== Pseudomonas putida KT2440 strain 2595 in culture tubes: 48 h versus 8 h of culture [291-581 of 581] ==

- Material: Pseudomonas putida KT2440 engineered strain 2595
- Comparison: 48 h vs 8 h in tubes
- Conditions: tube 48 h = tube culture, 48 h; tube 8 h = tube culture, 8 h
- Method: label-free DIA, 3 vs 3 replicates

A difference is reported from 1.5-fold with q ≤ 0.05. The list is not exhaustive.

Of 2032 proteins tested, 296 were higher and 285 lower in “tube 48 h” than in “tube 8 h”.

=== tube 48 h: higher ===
PP_2305 (PNPLA domain-containing protein): 3.9-fold, 3/3 agree, q=0.004; cioA (Ubiquinol oxidase subunit I, cyanide insensitive): 3.7-fold, 3/3 agree, q=0.0006; pstS (Phosphate ABC transporter, periplasmic phosphate-binding protein): 3.7-fold, 3/3 agree, q=0.008; PP_3097 (Type VI secretion system baseplate subunit TssF): 3.6-fold, 3/3 agree, q=0.01; PP_2059 (UPF0337 protein PP_2059): 3.6-fold, 3/3 agree, q=0.01; acsA2 (Acetyl-coenzyme A synthetase 2): 3.4-fold, 3/3 agree, q=0.0005; PP_0837 (Regulator of flagellation): 3.4-fold, 3/3 agree, q=0.006; bdhA (3-hydroxybutyrate dehydrogenase): 3.4-fold, 3/3 agree, q=0.003; PP_4030 (Enoyl-CoA hydratase/isomerase family protein): 3.3-fold, 3/3 agree, q=0.002; PP_0743 (Conserved protein with NAD(P)-binding Rossmann-fold domain): 3.3-fold, 3/3 agree, q=0.01; sda-2 (L-serine dehydratase, iron-sulfur-dependent, single chain form): 3.3-fold, 3/3 agree, q=0.001.
PP_0541 (Acetyltransferase, GNAT family): 3.2-fold, 3/3 agree, q=0.006; PP_3623 (Cytochrome c family protein): 3.2-fold, 3/3 agree, q=0.04; PP_0382 (Carbon-nitrogen hydrolase family protein): 3.1-fold, 3/3 agree, q=0.0006; bkdA2 (2-oxoisovalerate dehydrogenase, beta subunit): 3.1-fold, 3/3 agree, q=0.05; PP_3019 (Carbon-nitrogen hydrolase family protein): 3.1-fold, 3/3 agree, q=0.003; PP_0215 (Response regulator): 3.1-fold, 3/3 agree, q=0.002; PP_1849 (Uncharacterized protein): 3.1-fold, 3/3 agree, q=0.02; PP_0052 (Metallo-beta-lactamase family protein): 3.1-fold, 3/3 agree, q=0.04; bfr (Ferroxidase): 3-fold, 3/3 agree, q=0.002; PP_2475 (Transcriptional regulator, TetR family): 3-fold, 3/3 agree, q=0.002; PP_1865 (ISPpu8, transposase): 3-fold, 3/3 agree, q=0.0003.
PP_1392 (NAD-binding protein, putative): 3-fold, 3/3 agree, q=0.002; PP_2573 (Glyoxalase family protein): 2.9-fold, 3/3 agree, q=0.04; PP_5120 (Aldehyde dehydrogenase): 2.9-fold, 3/3 agree, q=0.004; PP_0482 (Ferroxidase): 2.9-fold, 3/3 agree, q=0.001; queF (NADPH-dependent 7-cyano-7-deazaguanine reductase): 2.9-fold, 3/3 agree, q=0.01; hexR (HTH-type transcriptional regulator HexR): 2.9-fold, 3/3 agree, q=0.0007; phoP (Transcriptional regulatory protein PhoP): 2.9-fold, 3/3 agree, q=0.002; oprH (Outer membrane protein H1): 2.9-fold, 3/3 agree, q=0.0003; ivd (Isovaleryl-CoA dehydrogenase): 2.8-fold, 3/3 agree, q=0.0005; PP_0773 (OmpA family protein): 2.8-fold, 3/3 agree, q=0.01; PP_1852 (Oxidoreductase, short-chain dehydrogenase/reductase family): 2.8-fold, 3/3 agree, q=0.002.
ohr (Organic hydroperoxide resistance protein): 2.8-fold, 3/3 agree, q=0.0003; mcpP (Methyl-accepting chemotaxis protein McpP): 2.8-fold, 3/3 agree, q=0.02; PP_1661 (Dehydrogenase subunit, putative): 2.8-fold, 3/3 agree, q=0.01; pcaH (Protocatechuate 3,4-dioxygenase, beta subunit): 2.7-fold, 3/3 agree, q=0.0009; phhB (Pterin-4-alpha-carbinolamine dehydratase): 2.7-fold, 3/3 agree, q=0.004; PP_2381 (Conserved domain protein): 2.7-fold, 3/3 agree, q=0.0006; quiC1 (3-dehydroshikimate dehydratase): 2.7-fold, 3/3 agree, q=0.006; murD (UDP-N-acetylmuramoylalanine--D-glutamate ligase): 2.7-fold, 3/3 agree, q=0.001; PP_4707 (OsmY-related protein): 2.6-fold, 3/3 agree, q=0.005; bkdA1 (2-oxoisovalerate dehydrogenase, alpha subunit): 2.6-fold, 3/3 agree, q=0.01; PP_0711 (Hydrolase, isochorismatase family): 2.6-fold, 3/3 agree, q=0.002.
rsmH (Ribosomal RNA small subunit methyltransferase H): 2.6-fold, 3/3 agree, q=0.001; murG (UDP-N-acetylglucosamine--N-acetylmuramyl-(pentapeptide) pyrophosphoryl-undecaprenol N-acetylglucosamine transferase): 2.6-fold, 3/3 agree, q=0.003; PP_3765 (Transcriptional regulator MvaT, P16 subunit, putative): 2.6-fold, 3/3 agree, q=0.0001; fusB (Elongation factor G 2): 2.5-fold, 3/3 agree, q=0.002; PP_3629 (PhnB-like domain-containing protein): 2.5-fold, 3/3 agree, q=0.006; PP_3431 (ThiJ/PfpI family protein): 2.5-fold, 3/3 agree, q=0.001; gcvT (Aminomethyltransferase): 2.5-fold, 3/3 agree, q=0.0007; PP_0395 (Type IV piliation protein): 2.5-fold, 3/3 agree, q=0.0005; icd (Isocitrate dehydrogenase): 2.4-fold, 3/3 agree, q=0.002; PP_2003 (Lipoprotein): 2.4-fold, 3/3 agree, q=0.03; PP_4817 (MaoC domain protein): 2.4-fold, 3/3 agree, q=0.0006.
PP_4857 (Uncharacterized protein YhjG): 2.4-fold, 3/3 agree, q=0.03; PP_2189 (DUF883 domain-containing protein): 2.4-fold, 3/3 agree, q=0.0007; PP_3530 (S-ureidoglycine aminohydrolase): 2.3-fold, 3/3 agree, q=0.009; PP_3093 (Type VI secretion system baseplate subunit TssK): 2.3-fold, 3/3 agree, q=0.0007; glxR (2-hydroxy-3-oxopropionate reductase): 2.3-fold, 3/3 agree, q=0.002; PP_5229 (DUF484 family protein): 2.3-fold, 3/3 agree, q=0.02; wbpM (Polysaccharide biosynthesis protein): 2.3-fold, 3/3 agree, q=0.03; ldhA (D-lactate dehydrogenase): 2.3-fold, 3/3 agree, q=0.04; murE (UDP-N-acetylmuramoyl-L-alanyl-D-glutamate--2,6-diaminopimelate ligase): 2.3-fold, 3/3 agree, q=0.0002; PP_5332 (Putative glucose-6-phosphate 1-epimerase): 2.3-fold, 3/3 agree, q=0.03; PP_1349 (Corrinoid adenosyltransferase): 2.3-fold, 3/3 agree, q=0.03.
PP_2307 (CHAD domain-containing protein): 2.3-fold, 3/3 agree, q=0.01; PP_3754 (Beta-ketothiolase): 2.3-fold, 3/3 agree, q=0.003; PP_0582 (Thiolase family protein): 2.2-fold, 3/3 agree, q=0.01; PP_0957 (Arabinose 5-phosphate isomerase): 2.2-fold, 3/3 agree, q=0.004; PP_0357 (ACT domain protein): 2.2-fold, 3/3 agree, q=0.006; PP_5252 (Amidohydrolase 3 domain-containing protein): 2.2-fold, 3/3 agree, q=0.005; PP_0396 (UPF0229 protein PP_0396): 2.2-fold, 3/3 agree, q=0.001; murC (UDP-N-acetylmuramate--L-alanine ligase): 2.2-fold, 3/3 agree, q=0.003; PP_1816 (Alcohol dehydrogenase, zinc-containing): 2.1-fold, 3/3 agree, q=0.004; PP_1893 (Acyl-CoA dehydrogenase, putative): 2.1-fold, 3/3 agree, q=0.0005; pprA (Alginate biosynthesis protein PprA): 2.1-fold, 3/3 agree, q=0.003.
PP_3611 (Uncharacterized protein): 2.1-fold, 3/3 agree, q=0.003; astE (Succinylglutamate desuccinylase): 2.1-fold, 3/3 agree, q=0.0007; PP_4760 (Alcohol dehydrogenase, zinc-containing): 2.1-fold, 3/3 agree, q=0.0006; PP_4059 (Trehalose synthase, putative): 2.1-fold, 3/3 agree, q=0.002; PP_3504 (DUF1652 domain-containing protein): 2-fold, 3/3 agree, q=0.03; PP_3762 (Response regulator): 2-fold, 3/3 agree, q=0.03; PP_2356 (Phytochrome family protein, putative): 2-fold, 3/3 agree, q=0.002; PP_1983 (Sensory box protein): 2-fold, 3/3 agree, q=0.04; PP_0397 (Protein kinase): 2-fold, 3/3 agree, q=0.0005; fadB (Fatty acid oxidation complex subunit alpha): 2-fold, 3/3 agree, q=0.02; PP_0116 (Lipoprotein, putative): 2-fold, 3/3 agree, q=0.04.
PP_3622 (Isoquinoline 1-oxidoreductase, beta subunit, putative): 2-fold, 3/3 agree, q=0.02; PP_2306 (Lipoprotein, putative): 2-fold, 3/3 agree, q=0.005; algY (Alginate biosynthesis negative regulator, serine protease AlgY): 2-fold, 3/3 agree, q=0.01; katG (Catalase-peroxidase): 2-fold, 3/3 agree, q=0.0009; hupA (DNA-binding protein HU-alpha): 1.9-fold, 3/3 agree, q=0.03; PP_2335 (Citrate synthase): 1.9-fold, 3/3 agree, q=0.001; PP_0742 (Renalase): 1.9-fold, 3/3 agree, q=0.003; PP_1499 (Flavohemoglobin expression-modulating QEGLA motif protein): 1.9-fold, 3/3 agree, q=0.02; PP_5210 (Alcohol dehydrogenase, zinc-containing): 1.9-fold, 3/3 agree, q=0.008; murF (UDP-N-acetylmuramoyl-tripeptide--D-alanyl-D-alanine ligase): 1.9-fold, 3/3 agree, q=0.0007; PP_3099 (Uricase/urate oxidase): 1.9-fold, 3/3 agree, q=0.002.
PP_3968 (Histidine kinase): 1.9-fold, 3/3 agree, q=0.04; bioD (ATP-dependent dethiobiotin synthetase BioD): 1.9-fold, 3/3 agree, q=0.002; prpB (2-methylisocitrate lyase): 1.9-fold, 3/3 agree, q=0.0007; PP_1663 (Dehydrogenase): 1.9-fold, 3/3 agree, q=0.03; PP_2132 (Universal stress protein): 1.9-fold, 3/3 agree, q=0.0009; mqo3 (Probable malate:quinone oxidoreductase 3): 1.9-fold, 3/3 agree, q=0.04; glpK (Glycerol kinase): 1.9-fold, 3/3 agree, q=0.01; xenA (Xenobiotic reductase A): 1.9-fold, 3/3 agree, q=0.04; glgE (Alpha-1,4-glucan:maltose-1-phosphate maltosyltransferase): 1.8-fold, 3/3 agree, q=0.003; PP_3120 (Oxidoreductase, aldo/keto reductase family): 1.8-fold, 3/3 agree, q=0.009; PP_0368 (Acyl-CoA dehydrogenase, putative): 1.8-fold, 3/3 agree, q=0.0004.
PP_4814 (ATP-dependent protease La domain protein): 1.8-fold, 3/3 agree, q=0.04; PP_1478 (Xenobiotic reductase, putative): 1.8-fold, 3/3 agree, q=0.0003; coq7 (3-demethoxyubiquinol 3-hydroxylase): 1.8-fold, 3/3 agree, q=0.009; PP_2933 (Glutathione S-transferase family protein): 1.8-fold, 3/3 agree, q=0.002; ccoP-2 (Cbb3-type cytochrome c oxidase subunit): 1.8-fold, 3/3 agree, q=0.01; arcB (Ornithine carbamoyltransferase, catabolic): 1.8-fold, 3/3 agree, q=0.0003; PP_4038 (Dihydroorotate dehydrogenase family protein): 1.8-fold, 3/3 agree, q=0.004; PP_4975 (Long-chain acyl-CoA thioester hydrolase family protein): 1.8-fold, 3/3 agree, q=0.001; PP_0019 (Uncharacterized protein): 1.7-fold, 3/3 agree, q=0.008; PP_5278 (Aldehyde dehydrogenase family protein): 1.7-fold, 3/3 agree, q=0.0004; PP_4104 (Glutathione S-transferase family protein): 1.7-fold, 3/3 agree, q=0.02.
PP_0202 (CBS domain protein): 1.7-fold, 3/3 agree, q=0.004; PP_1412 (Enoyl-CoA hydratase/isomerase family protein): 1.7-fold, 3/3 agree, q=0.007; glgP (Alpha-1,4 glucan phosphorylase): 1.7-fold, 3/3 agree, q=0.04; PP_2336 (Aconitate hydratase, putative): 1.7-fold, 3/3 agree, q=0.004; asnB (Asparagine synthetase): 1.7-fold, 3/3 agree, q=0.04; ttgC (Probable efflux pump outer membrane protein TtgC): 1.7-fold, 3/3 agree, q=0.02; paaH (3-hydroxybutyryl-CoA dehydrogenase): 1.7-fold, 3/3 agree, q=0.007; PP_2105 (DUF883 domain-containing protein): 1.7-fold, 3/3 agree, q=0.003; selU (tRNA 2-selenouridine synthase): 1.7-fold, 3/3 agree, q=0.02; PP_0258 (LysM domain protein): 1.7-fold, 3/3 agree, q=0.002; PP_1121 (OmpA family protein): 1.7-fold, 3/3 agree, q=0.04.
sbcB (Exodeoxyribonuclease I): 1.7-fold, 3/3 agree, q=0.03; acnA (Aconitate hydratase): 1.7-fold, 3/3 agree, q=0.007; PP_0591 (Adenine deaminase): 1.6-fold, 3/3 agree, q=0.003; PP_4037 (Glutamate synthase, small subunit, putative): 1.6-fold, 3/3 agree, q=0.01; PP_1347 (Glutathione S-transferase family protein): 1.6-fold, 3/3 agree, q=0.04; PP_2337 (Aconitate isomerase): 1.6-fold, 3/3 agree, q=0.01; PP_1291 (PhoH family protein): 1.6-fold, 3/3 agree, q=0.001; pcnB (Poly(A) polymerase I): 1.6-fold, 3/3 agree, q=0.04; chrR (Quinone reductase): 1.6-fold, 3/3 agree, q=0.004; ftsA (Cell division protein ftsA): 1.6-fold, 3/3 agree, q=0.009; gcvP2 (Glycine dehydrogenase (decarboxylating) 2): 1.6-fold, 3/3 agree, q=0.009.
ddlB (D-alanine--D-alanine ligase B): 1.6-fold, 3/3 agree, q=0.005; PP_1302 (GTP cyclohydrolase 1 type 2 homolog): 1.6-fold, 3/3 agree, q=0.03; cysK (Cysteine synthase): 1.6-fold, 3/3 agree, q=0.003; PP_4932 (D-arabinose 1-dehydrogenase): 1.6-fold, 3/3 agree, q=0.05; PP_4034 (N-carbamoyl-beta-alanine amidohydrolase, putative): 1.6-fold, 3/3 agree, q=0.02; PP_0888 (Response regulator): 1.6-fold, 3/3 agree, q=0.008; oprF (Outer membrane protein OprF): 1.6-fold, 3/3 agree, q=0.008; PP_3095 (Chaperone-associated ATPase, putative): 1.6-fold, 3/3 agree, q=0.002; oprI (Outer membrane lipoprotein OprI): 1.6-fold, 3/3 agree, q=0.02; PP_4259 (Iron-sulfur cluster-binding protein): 1.6-fold, 3/3 agree, q=0.004; clpB (Chaperone protein ClpB): 1.6-fold, 3/3 agree, q=0.002.
PP_0370 (Acyl-CoA dehydrogenase family protein): 1.6-fold, 3/3 agree, q=0.05; arcA (Arginine deiminase): 1.6-fold, 3/3 agree, q=0.002; PP_3089 (Type VI secretion system effector, Hcp1 family): 1.6-fold, 3/3 agree, q=0.002; sthA (Soluble pyridine nucleotide transhydrogenase): 1.6-fold, 3/3 agree, q=0.01; betA (Oxygen-dependent choline dehydrogenase): 1.5-fold, 3/3 agree, q=0.01; PP_5008 (Polyhydroxyalkanoate granule-associated protein GA1): 1.5-fold, 3/3 agree, q=0.03; PP_2233 (Hydrolase, isochorismatase family): 1.5-fold, 3/3 agree, q=0.02; PP_1014 (Aldose-ketose isomerase): 1.5-fold, 3/3 agree, q=0.004; PP_5235 (Ubiquinone biosynthesis accessory factor UbiK): 1.5-fold, 3/3 agree, q=0.02; PP_1763 (Oxidoreductase, short chain dehydrogenase/reductase family): 1.5-fold, 3/3 agree, q=0.01; acdA (Acyl-CoA dehydrogenase): 1.5-fold, 3/3 agree, q=0.02.
acsA1 (Acetyl-coenzyme A synthetase 1): 1.5-fold, 3/3 agree, q=0.007; PP_3100 (Type VI secretion protein): 1.5-fold, 3/3 agree, q=0.01.

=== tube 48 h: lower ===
PP_0852 (Transcriptional regulator, Cro/CI family): 3-fold, 3/3 agree, q=0.002; PP_3135 (Glycosyl transferase, putative): 3-fold, 3/3 agree, q=0.005; lpxB (Lipid-A-disaccharide synthase): 2.9-fold, 3/3 agree, q=0.01; ptxS (HTH-type transcriptional regulator PtxS): 2.9-fold, 3/3 agree, q=0.0003; fruK (Phosphofructokinase): 2.8-fold, 3/3 agree, q=0.0008; trpB (Tryptophan synthase beta chain): 2.8-fold, 3/3 agree, q=2e-05; trpA (Tryptophan synthase alpha chain): 2.7-fold, 3/3 agree, q=0.0001; dnaE (DNA-directed DNA polymerase): 2.7-fold, 3/3 agree, q=0.002; gntP (Gluconate transporter): 2.7-fold, 3/3 agree, q=0.0008; PP_2942 (Response regulator): 2.7-fold, 2/2 agree, q=0.01; dctA (C4-dicarboxylate transport protein): 2.6-fold, 2/2 agree, q=0.009; thiO (Glycine oxidase): 2.6-fold, 3/3 agree, q=0.004; PP_4849 (DnaK protein, putative): 2.6-fold, 3/3 agree, q=0.02; PP_4753 (N-methylproline demethylase, putative): 2.6-fold, 3/3 agree, q=0.01; PP_0803 (Protein secretion ABC efflux system, membrane fusion protein): 2.6-fold, 3/3 agree, q=0.009; PP_0574 (DNA-binding response regulator, LuxR family): 2.5-fold, 3/3 agree, q=0.02; PP_2505 (GAF domain/GGDEF domain protein): 2.5-fold, 3/3 agree, q=0.01; ydiJ (D-2-hydroxyglutarate dehydrogenase): 2.5-fold, 3/3 agree, q=0.001; katA (Catalase): 2.5-fold, 3/3 agree, q=7e-05; PP_0658 (Homocysteine S-methyltransferase family protein): 2.5-fold, 3/3 agree, q=0.004; PP_0772 (Metallo-beta-lactamase family protein): 2.5-fold, 3/3 agree, q=0.03; PP_4961 (Lipoprotein, putative): 2.5-fold, 3/3 agree, q=0.03; ccoO-1 (Cytochrome c oxidase, cbb3-type, subunit II): 2.4-fold, 3/3 agree, q=0.0003; PP_2314 (Class I SAM-dependent methyltransferase): 2.3-fold, 3/3 agree, q=0.04; PP_3784 (Conserved domain protein): 2.3-fold, 3/3 agree, q=0.001.
thiC (Phosphomethylpyrimidine synthase): 2.3-fold, 3/3 agree, q=0.0005; eda (2-dehydro-3-deoxyphosphogluconate aldolase/4-hydroxy-2-oxoglutarate aldolase): 2.3-fold, 3/3 agree, q=0.006; chev-2 (Chemotaxis protein CheV): 2.3-fold, 3/3 agree, q=0.01; gacA (DNA-binding response regulator GacA): 2.3-fold, 3/3 agree, q=0.01; PP_3787 (Beta-ketoacyl-[acyl-carrier-protein] synthase III N-terminal domain-containing protein): 2.3-fold, 3/3 agree, q=0.001; ccoP-1 (Cbb3-type cytochrome c oxidase subunit): 2.2-fold, 3/3 agree, q=0.0006; PP_0586 (Heavy metal translocating P-type ATPase): 2.2-fold, 3/3 agree, q=0.001; PP_0181 (TIGR02647 family protein): 2.2-fold, 3/3 agree, q=0.0004; PP_0168 (Surface adhesion protein, putative): 2.1-fold, 3/3 agree, q=0.0004; clpA (ATP-dependent Clp protease, ATP-binding subunit ClpA): 2.1-fold, 3/3 agree, q=0.002; PP_4787 (PhoH family protein): 2.1-fold, 3/3 agree, q=0.05; prc (Tail-specific protease prc): 2.1-fold, 3/3 agree, q=0.002; PP_1790 (Acylneuraminate cytidylyltransferase, putative): 2-fold, 3/3 agree, q=0.02; nrdA (Ribonucleoside-diphosphate reductase): 2-fold, 3/3 agree, q=0.0004; dnaG (DNA primase): 2-fold, 3/3 agree, q=0.02; fpr (Ferredoxin--NADP reductase): 2-fold, 3/3 agree, q=0.005; PP_1152 (Membrane fusion protein, putative): 2-fold, 3/3 agree, q=0.01; PP_3922 (SohB protein, peptidase U7 family): 2-fold, 3/3 agree, q=0.01; hsdM (Type I restriction-modification system, M subunit): 2-fold, 3/3 agree, q=0.003; PP_0097 (DNA-binding protein): 2-fold, 3/3 agree, q=0.02; PP_0983 (LPS export ABC transporter permease LptG): 2-fold, 3/3 agree, q=0.03; dapF-1 (Diaminopimelate epimerase): 2-fold, 3/3 agree, q=0.02; PP_0768 (Response regulator/TPR domain protein): 1.9-fold, 3/3 agree, q=0.03; PP_3904 (Uncharacterized protein): 1.9-fold, 3/3 agree, q=0.0008; ccoN-1 (Cytochrome c oxidase, cbb3-type, subunit I): 1.9-fold, 3/3 agree, q=0.002.
PP_2121 (Lipoprotein, putative): 1.9-fold, 3/3 agree, q=0.01; dbpA (ATP-dependent RNA helicase DbpA): 1.9-fold, 3/3 agree, q=0.004; PP_1289 (UPF0246 protein PP_1289): 1.9-fold, 3/3 agree, q=0.008; cheZ (Protein phosphatase CheZ): 1.9-fold, 3/3 agree, q=0.03; lpd3 (Dihydrolipoyl dehydrogenase): 1.9-fold, 3/3 agree, q=0.01; hemN (Coproporphyrinogen-III oxidase): 1.9-fold, 3/3 agree, q=0.001; PP_1236 (Glycine cleavage system transcriptional repressor, putative): 1.8-fold, 3/3 agree, q=0.004; PP_5232 (Transcriptional regulator SutA RNAP-binding domain-containing protein): 1.8-fold, 3/3 agree, q=0.003; dnaA (Chromosomal replication initiator protein DnaA): 1.8-fold, 3/3 agree, q=0.04; PP_1232 (Putative beta-barrel assembly-enhancing protease): 1.8-fold, 3/3 agree, q=0.01; potG (Polyamine-transporting ATPase): 1.8-fold, 3/3 agree, q=0.002; PP_4939 (Glycosyltransferase family 2 protein): 1.8-fold, 3/3 agree, q=0.03; sbcC (Exonuclease SbcC): 1.8-fold, 3/3 agree, q=0.03; mcpG (Methyl-accepting chemotaxis protein McpG): 1.8-fold, 3/3 agree, q=0.007; mnmG (tRNA uridine 5-carboxymethylaminomethyl modification enzyme MnmG): 1.8-fold, 3/3 agree, q=0.04; PP_2460 (Inosine-uridine preferring nucleoside hydrolase): 1.8-fold, 3/3 agree, q=0.03; iscA (Iron-binding protein IscA): 1.7-fold, 3/3 agree, q=0.03; PP_0173 (Transcriptional factor-related protein): 1.7-fold, 3/3 agree, q=0.01; gltR-2 (DNA-binding response regulator GltR): 1.7-fold, 3/3 agree, q=0.005; petB (Cytochrome b): 1.7-fold, 3/3 agree, q=0.002; hisA (1-(5-phosphoribosyl)-5-[(5-phosphoribosylamino)methylideneamino] imidazole-4-carboxamide isomerase): 1.7-fold, 3/3 agree, q=0.03; rpmF (Large ribosomal subunit protein bL32): 1.7-fold, 3/3 agree, q=0.001; pal (Peptidoglycan-associated lipoprotein): 1.7-fold, 3/3 agree, q=0.004; PP_4588 (Nitroreductase family protein): 1.7-fold, 3/3 agree, q=0.02; PP_0165 (GGDEF domain protein): 1.7-fold, 3/3 agree, q=0.04.
gltD (Glutamate synthase, small subunit): 1.7-fold, 3/3 agree, q=0.002; selA (L-seryl-tRNA(Sec) selenium transferase): 1.7-fold, 3/3 agree, q=0.002; PP_5304 (Lipoprotein, putative): 1.7-fold, 3/3 agree, q=0.006; rmlB (dTDP-glucose 4,6-dehydratase): 1.7-fold, 3/3 agree, q=0.0008; PP_3128 (Exopolysaccharide biosynthesis/transport protein, putative): 1.7-fold, 3/3 agree, q=0.004; surA (Chaperone SurA): 1.6-fold, 3/3 agree, q=0.03; PP_2304 (Peptidylprolyl isomerase): 1.6-fold, 3/3 agree, q=0.01; hpf (Ribosome hibernation promoting factor): 1.6-fold, 3/3 agree, q=0.001; gltB (Glutamate synthase, large subunit): 1.6-fold, 3/3 agree, q=0.001; proC-1 (Pyrroline-5-carboxylate reductase): 1.6-fold, 3/3 agree, q=0.003; htpG (Chaperone protein HtpG): 1.6-fold, 3/3 agree, q=0.002; PP_3603 (Transcriptional regulator, GntR family): 1.6-fold, 3/3 agree, q=0.05; cspA-2 (Cold shock protein CspA): 1.6-fold, 3/3 agree, q=0.002; glmS (Glutamine--fructose-6-phosphate aminotransferase [isomerizing]): 1.6-fold, 3/3 agree, q=0.01; PP_4834 (SPFH domain/Band 7 family protein): 1.6-fold, 3/3 agree, q=0.01; rpmE (Large ribosomal subunit protein bL31): 1.6-fold, 3/3 agree, q=0.002; miaA (tRNA dimethylallyltransferase): 1.6-fold, 3/3 agree, q=0.04; hflX (GTPase HflX): 1.6-fold, 3/3 agree, q=0.04; fliC (Flagellin): 1.6-fold, 3/3 agree, q=0.01; ansB (Glutaminase-asparaginase): 1.6-fold, 3/3 agree, q=0.005; PP_2486 (NADH-dependent flavin oxidoreductase, Oye family): 1.6-fold, 3/3 agree, q=0.02; PP_1791 (Aldolase/synthase, putative): 1.6-fold, 3/3 agree, q=0.01; argF (Ornithine carbamoyltransferase): 1.5-fold, 3/3 agree, q=0.03; PP_2928 (Saccharopine dehydrogenase): 1.5-fold, 3/3 agree, q=0.001; rmlA (Glucose-1-phosphate thymidylyltransferase): 1.5-fold, 3/3 agree, q=0.007.
iscU (Iron-sulfur cluster assembly scaffold protein IscU): 1.5-fold, 3/3 agree, q=0.008; PP_1780 (Mannosyltransferase, putative): 1.5-fold, 3/3 agree, q=0.03; metY (O-acetylhomoserine sulfhydrylase): 1.5-fold, 3/3 agree, q=0.02; mqo1 (Probable malate:quinone oxidoreductase 1): 1.5-fold, 3/3 agree, q=0.003; dksA (RNA polymerase-binding transcription factor DksA): 1.5-fold, 3/3 agree, q=0.008.

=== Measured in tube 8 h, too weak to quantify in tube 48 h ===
PP_1742 (DUF485 domain-containing protein): 3/3 replicates; PP_1516 (RND membrane fusion protein): 3/3 replicates; PP_1697 (Transcriptional regulator, GntR family): 3/3 replicates; PP_0319 (Cell division protein ZapA): 3/3 replicates; PP_2652 (Hydratase/decarboxylase, putative): 3/3 replicates; PP_2950 (Nuclear transport factor 2 family protein): 3/3 replicates; PP_3637 (Sulfonate ABC transporter, ATP-binding protein, putative): 3/3 replicates; PP_1598 (Zinc metalloprotease): 3/3 replicates; PP_4983 (Flavin-containing monamine oxidase family protein): 3/3 replicates; PP_3528 (ABC transporter, periplasmic substrate-binding protein, putative): 3/3 replicates; PP_2159 (Copper-binding protein, plastocyanin/azurin family): 3/3 replicates; PP_1144 (GGDEF domain protein): 3/3 replicates; PP_3216 (Cysteine dioxygenase): 3/3 replicates; smc (Chromosome partition protein Smc): 3/3 replicates; copR (Transcriptional activator CopR): 3/3 replicates; PP_5390 (DUF2933 domain-containing protein): 3/3 replicates; cobQ (Cobyric acid synthase): 3/3 replicates; PP_2275 (Uncharacterized protein): 3/3 replicates; PP_4859 (Transcriptional regulator, TetR family): 3/3 replicates.